# CCDC86 Coiled-coil domain-containing protein 86, Sus scrofa [A0A4X1VLW1]

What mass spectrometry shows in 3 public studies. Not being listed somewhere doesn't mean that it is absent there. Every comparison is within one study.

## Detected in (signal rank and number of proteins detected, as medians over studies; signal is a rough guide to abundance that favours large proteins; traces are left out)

pancreas; rank 3100 of 6000 (1 study)
pancreatic ductal organoids; rank 5700 of 8300 (1 study)

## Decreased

240 days vs 60 days of age — backfat of Ningxiang barrow pigs — 1.3× (n=3)